Proteins co-purifying with GFP-tagged wild-type FAM111A from human U2OS cells

FAM111A is a nuclear serine protease whose dominant missense mutations cause gracile bone dysplasia and Kenny–Caffey syndrome. Human U2OS osteosarcoma cells carrying a doxycycline-inducible GFP-FAM111A transgene were either induced or left uninduced. GFP-tagged protein was then captured on GFP-Trap beads, and the co-purifying proteins were identified by label-free mass spectrometry. Proteins enriched over uninduced cells are candidate FAM111A partners.

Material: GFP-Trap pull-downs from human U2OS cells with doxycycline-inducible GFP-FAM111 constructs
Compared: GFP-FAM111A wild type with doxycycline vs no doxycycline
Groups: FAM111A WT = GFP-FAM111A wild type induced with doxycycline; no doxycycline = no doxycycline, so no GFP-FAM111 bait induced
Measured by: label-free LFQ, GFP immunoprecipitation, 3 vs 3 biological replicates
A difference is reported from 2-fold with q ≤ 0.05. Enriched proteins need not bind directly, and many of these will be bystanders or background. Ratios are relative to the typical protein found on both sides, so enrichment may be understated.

Of 1106 proteins tested, 222 were enriched.

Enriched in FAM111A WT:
gene,protein name,factor
FAM111A,Serine protease FAM111A,61×
DDX27,Probable ATP-dependent RNA helicase DDX27,32×
DDX18,ATP-dependent RNA helicase DDX18,17×
POP1,Ribonucleases P/MRP protein subunit POP1,17×
RBM28,RNA-binding protein 28,15×
DDX54,ATP-dependent RNA helicase DDX54,15×
STAU2,Double-stranded RNA-binding protein Staufen homolog 2,11×
RFC1,Replication factor C subunit 1,9.7×
MOV10,Helicase MOV-10,9×
MRPS5,Small ribosomal subunit protein uS5m,8.8×
BMS1,Ribosome biogenesis protein BMS1 homolog,8.6×
SPATS2L,SPATS2-like protein,8.2×
RPL34,Large ribosomal subunit protein eL34,8.2×
NOL10,Nucleolar protein 10,7.8×
RPL36,Large ribosomal subunit protein eL36,7.5×
RPL24,Large ribosomal subunit protein eL24,7.2×
RPL27,Large ribosomal subunit protein eL27,7.1×
RRS1,Ribosome biogenesis regulatory protein homolog,7.1×
EBNA1BP2,Probable rRNA-processing protein EBP2,7×
IFI16,Gamma-interferon-inducible protein 16,6.9×
DHX30,ATP-dependent RNA helicase DHX30,6.9×
PRPF31,U4/U6 small nuclear ribonucleoprotein Prp31,6.8×
RPL19,Large ribosomal subunit protein eL19,6.8×
RPF2,Ribosome production factor 2 homolog,6.7×
RPL13,Large ribosomal subunit protein eL13,6.7×
RPL3,Large ribosomal subunit protein uL3,6.6×
MYO1B,Unconventional myosin-Ib,6.6×
RPS23,Small ribosomal subunit protein uS12,6.6×
RPL21,Large ribosomal subunit protein eL21,6.5×
DDX50,ATP-dependent RNA helicase DDX50,6.5×
RPL27A,Large ribosomal subunit protein uL15,6.5×
RPL6,Large ribosomal subunit protein eL6,6.4×
RPL7A,Large ribosomal subunit protein eL8,6.3×
RPS8,Small ribosomal subunit protein eS8,6.3×
MRPS9,Small ribosomal subunit protein uS9m,6.2×
RPL10,Large ribosomal subunit protein uL16,6.2×
RPL26,Large ribosomal subunit protein uL24,6.2×
HP1BP3,Heterochromatin protein 1-binding protein 3,6.2×
EIF2AK2,"Interferon-induced, double-stranded RNA-activated protein kinase",6.2×
MRPS15,Small ribosomal subunit protein uS15m,6.1×
PDCD11,Protein RRP5 homolog,6.1×
RPS6,Small ribosomal subunit protein eS6,6.1×
RPL35A,Large ribosomal subunit protein eL33,6.1×
RPL17,Large ribosomal subunit protein uL22,6×
RPL14,Large ribosomal subunit protein eL14,6×
RPL4,Large ribosomal subunit protein uL4,5.9×
AP2M1,AP-2 complex subunit mu,5.9×
RPL32,Large ribosomal subunit protein eL32,5.8×
RPL7,Large ribosomal subunit protein uL30,5.7×
RSL1D1,Ribosomal L1 domain-containing protein 1,5.7×
RPL36A,Large ribosomal subunit protein eL42,5.7×
RPL28,Large ribosomal subunit protein eL28,5.7×
SNRPD1,Small nuclear ribonucleoprotein Sm D1,5.7×
SUGT1,Protein SGT1 homolog,5.7×
RPL8,Large ribosomal subunit protein uL2,5.6×
EPB41L3,Band 4.1-like protein 3,5.6×
DDX21,Nucleolar RNA helicase 2,5.6×
RPS24,Small ribosomal subunit protein eS24,5.5×
RPS3A,Small ribosomal subunit protein eS1,5.5×
RPL13A,Large ribosomal subunit protein uL13,5.5×
PRPF3,U4/U6 small nuclear ribonucleoprotein Prp3,5.4×
RPL37A,Large ribosomal subunit protein eL43,5.4×
DDX47,Probable ATP-dependent RNA helicase DDX47,5.4×
RPL15,Large ribosomal subunit protein eL15,5.4×
RPS9,Small ribosomal subunit protein uS4,5.3×
RPL18A,Large ribosomal subunit protein eL20,5.3×
RPL30,Large ribosomal subunit protein eL30,5.1×
MACROH2A2,Core histone macro-H2A.2,5.1×
DDX52,Probable ATP-dependent RNA helicase DDX52,5.1×
RPL18,Large ribosomal subunit protein eL18,5.1×
DDX10,Probable ATP-dependent RNA helicase DDX10,5.1×
RPL35,Large ribosomal subunit protein uL29,5.1×
NOP2,28S rRNA (cytosine(4447)-C(5))-methyltransferase,5×
RPS2,Small ribosomal subunit protein uS5,5×
UTP11,Probable U3 small nucleolar RNA-associated protein 11,5×
MRPS7,Small ribosomal subunit protein uS7m,5×
UTP18,U3 small nucleolar RNA-associated protein 18 homolog,5×
SRP72,Signal recognition particle subunit SRP72,4.9×
RPS27L,Ribosomal protein eS27-like,4.8×
FTSJ3,pre-rRNA 2'-O-ribose RNA methyltransferase FTSJ3,4.8×
RPS14,Small ribosomal subunit protein uS11,4.7×
DCAF13,DDB1- and CUL4-associated factor 13,4.6×
BRIX1,Ribosome biogenesis protein BRX1 homolog,4.6×
RPL10A,Large ribosomal subunit protein uL1,4.5×
HNRNPU,Heterogeneous nuclear ribonucleoprotein U,4.4×
SUMO2,Small ubiquitin-related modifier 2,4.4×
DAP3,Small ribosomal subunit protein mS29,4.4×
GTPBP4,GTP-binding protein 4,4.3×
LYAR,Cell growth-regulating nucleolar protein,4.2×
RPS11,Small ribosomal subunit protein uS17,4.2×
NOP56,Nucleolar protein 56,4.1×
RPS4X,"Small ribosomal subunit protein eS4, X isoform",4.1×
ZC3HAV1,Zinc finger CCCH-type antiviral protein 1,4.1×
MACROH2A1,Core histone macro-H2A.1,4.1×
NAT10,RNA cytidine acetyltransferase,4.1×
DDX5,Probable ATP-dependent RNA helicase DDX5,4×
DNTTIP2,Deoxynucleotidyltransferase terminal-interacting protein 2,4×
TOP1,DNA topoisomerase 1,3.9×
HNRNPM,Heterogeneous nuclear ribonucleoprotein M,3.9×
RPL31,Large ribosomal subunit protein eL31,3.9×
NUMA1,Nuclear mitotic apparatus protein 1,3.8×
SRP68,Signal recognition particle subunit SRP68,3.8×
ARHGEF2,Rho guanine nucleotide exchange factor 2,3.7×
SMARCA5,SWI/SNF-related matrix-associated actin-dependent regulator of chromatin subfamily A member 5,3.7×
H3C15/H3-4/H3C1,Histone H3.2,3.6×
EXOSC10,Exosome complex component 10,3.6×
EIF2A,Eukaryotic translation initiation factor 2A,3.6×
DHX9,ATP-dependent RNA helicase A,3.5×
UTP14A,U3 small nucleolar RNA-associated protein 14 homolog A,3.5×
PBRM1,Protein polybromo-1,3.5×
AP2A1,AP-2 complex subunit alpha-1,3.5×
ILF3,Interleukin enhancer-binding factor 3,3.5×
CHD4,Chromodomain-helicase-DNA-binding protein 4,3.5×
RALY,RNA-binding protein Raly,3.4×
NIFK,MKI67 FHA domain-interacting nucleolar phosphoprotein,3.4×
AP1M1,AP-1 complex subunit mu-1,3.3×
RPL23A,Large ribosomal subunit protein uL23,3.3×
RPS13,Small ribosomal subunit protein uS15,3.3×
DNAJB6,DnaJ homolog subfamily B member 6,3.2×
IGF2BP2,Insulin-like growth factor 2 mRNA-binding protein 2,3.2×
GRSF1,G-rich sequence factor 1,3.2×
RPS27A/UBC,Ubiquitin-ribosomal protein eS31 fusion protein,3.2×
MYBBP1A,Myb-binding protein 1A,3.2×
YTHDC1,YTH domain-containing protein 1,3.1×
SMARCA4,SWI/SNF-related matrix-associated actin-dependent regulator of chromatin subfamily A member 4,3.1×
GTF3C5,General transcription factor 3C polypeptide 5,3×
NXF1,Nuclear RNA export factor 1,3×
RPLP2,Large ribosomal subunit protein P2,2.9×
DDX17,Probable ATP-dependent RNA helicase DDX17,2.9×
HNRNPF,Heterogeneous nuclear ribonucleoprotein F,2.9×
MAGED2,Melanoma-associated antigen D2,2.9×
HNRNPH2,Heterogeneous nuclear ribonucleoprotein H2,2.9×
PDS5B,Sister chromatid cohesion protein PDS5 homolog B,2.9×
HBS1L,HBS1-like protein,2.9×
AP3D1,AP-3 complex subunit delta-1,2.8×
U2AF2,Splicing factor U2AF 65 kDa subunit,2.8×
H4C1,Histone H4,2.8×
NOP58,Nucleolar protein 58,2.8×
DDX3X,ATP-dependent RNA helicase DDX3X,2.8×
HNRNPC,Heterogeneous nuclear ribonucleoproteins C1/C2,2.8×
PRKRA,Interferon-inducible double-stranded RNA-dependent protein kinase activator A,2.8×
RPLP0,Large ribosomal subunit protein uL10,2.7×
EIF2B4,Translation initiation factor eIF2B subunit delta,2.7×
RPL7L1,Ribosomal protein uL30-like,2.7×
RPS26/RPS26P11,Small ribosomal subunit protein eS26,2.7×
HNRNPUL2,Heterogeneous nuclear ribonucleoprotein U-like protein 2,2.7×
ADAR,Double-stranded RNA-specific adenosine deaminase,2.6×
MTA2,Metastasis-associated protein MTA2,2.6×
TIAL1,Nucleolysin TIAR,2.6×
RPS16,Small ribosomal subunit protein uS9,2.6×
MYO1C,Unconventional myosin-Ic,2.5×
SNRPD3,Small nuclear ribonucleoprotein Sm D3,2.5×
CDC5L,Cell division cycle 5-like protein,2.5×
HNRNPLL,Heterogeneous nuclear ribonucleoprotein L-like,2.5×
COPA,Coatomer subunit alpha,2.5×
CEBPZ,CCAAT/enhancer-binding protein zeta,2.5×
MYO6,Unconventional myosin-VI,2.5×
HNRNPA0,Heterogeneous nuclear ribonucleoprotein A0,2.5×
H1-10,Histone H1.10,2.5×
HNRNPDL,Heterogeneous nuclear ribonucleoprotein D-like,2.5×
HNRNPK,Heterogeneous nuclear ribonucleoprotein K,2.4×
MRPL49,Large ribosomal subunit protein mL49,2.4×
LSG1,Large subunit GTPase 1 homolog,2.4×
RRP12,RRP12-like protein,2.4×
FLII,Protein flightless-1 homolog,2.3×
SLTM,SAFB-like transcription modulator,2.3×
RPS18,Small ribosomal subunit protein uS13,2.2×
FEN1,Flap endonuclease 1,2.2×
RPL29,Large ribosomal subunit protein eL29,2.2×
ACP1,Low molecular weight phosphotyrosine protein phosphatase,2.2×
RANBP2,E3 SUMO-protein ligase RanBP2,2.2×
TRIM25,E3 ubiquitin/ISG15 ligase TRIM25,2.2×
RPS3,Small ribosomal subunit protein uS3,2.2×
PDLIM7,PDZ and LIM domain protein 7,2.2×
NARS1,"Asparagine--tRNA ligase, cytoplasmic",2.2×
HNRNPUL1,Heterogeneous nuclear ribonucleoprotein U-like protein 1,2.2×
PES1,Pescadillo homolog,2.1×
KIF2A,Kinesin-like protein KIF2A,2.1×
RRBP1,Ribosome-binding protein 1,2.1×
DHX29,ATP-dependent RNA helicase DHX29,2.1×
EIF1AX/EIF1AY,"Eukaryotic translation initiation factor 1A, X-chromosomal",2×
HNRNPH1,Heterogeneous nuclear ribonucleoprotein H,2×
RPS15A,Small ribosomal subunit protein uS8,2×

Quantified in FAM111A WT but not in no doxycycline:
gene,protein,replicates detected
RPL26L1,Ribosomal protein uL24-like,3/3
RPS15,Small ribosomal subunit protein uS19,3/3
CTCF,Transcriptional repressor CTCF,3/3
NOP53,Ribosome biogenesis protein NOP53,3/3
DHX57,Putative ATP-dependent RNA helicase DHX57,3/3
PUM3,Pumilio homolog 3,3/3
ZNF512,Zinc finger protein 512,3/3
RRP8,Ribosomal RNA-processing protein 8,3/3
MYEF2,Myelin expression factor 2,3/3
XPC,DNA repair protein complementing XP-C cells,3/3
MRPS2,Small ribosomal subunit protein uS2m,3/3
GNL2,Nucleolar GTP-binding protein 2,3/3
SCRN1,Secernin-1,3/3
PHF6,PHD finger protein 6,3/3
LAS1L,Ribosomal biogenesis protein LAS1L,3/3
MKI67,Proliferation marker protein Ki-67,3/3
RFC5,Replication factor C subunit 5,3/3
POLR1E,DNA-directed RNA polymerase I subunit RPA49,3/3
TUBB4A,Tubulin beta-4A chain,3/3
MRPS27,Small ribosomal subunit protein mS27,3/3
MRPL4,Large ribosomal subunit protein uL4m,3/3
GTF3C1,General transcription factor 3C polypeptide 1,3/3
NEPRO,Nucleolus and neural progenitor protein,3/3
MRPS26,Small ribosomal subunit protein mS26,3/3
MAP2K3,Dual specificity mitogen-activated protein kinase kinase 3,3/3
NGDN,Neuroguidin,3/3
SMARCA2,SWI/SNF-related matrix-associated actin-dependent regulator of chromatin subfamily A member 2,3/3
YBX1/YBX3,Y-box-binding protein 1,3/3
TSFM,"Elongation factor Ts, mitochondrial",3/3
NSUN5,28S rRNA (cytosine-C(5))-methyltransferase,3/3
SPATS2,Spermatogenesis-associated serine-rich protein 2,3/3
ARHGEF40,Rho guanine nucleotide exchange factor 40,3/3
DIMT1,Dimethyladenosine transferase,3/3
RBM5,RNA-binding protein 5,3/3
GLYR1,Cytokine-like nuclear factor N-PAC,3/3
PAK1IP1,p21-activated protein kinase-interacting protein 1,3/3
ZC3H4,Zinc finger CCCH domain-containing protein 4,3/3
DNAJB2,DnaJ homolog subfamily B member 2,3/3
SMU1,WD40 repeat-containing protein SMU1,3/3

Nucleolar ribosome-biogenesis factors dominate the enriched proteins, including the helicases DDX27, DDX18 and DDX54, BMS1, NOL10 and RRS1, together with many large-subunit ribosomal proteins; this fits the nucleolar location of FAM111A outside S phase. The replication clamp loader subunit RFC1, CTCF and IFI16 are also enriched. Some of the RNA-binding proteins may be bridged by RNA rather than bound directly.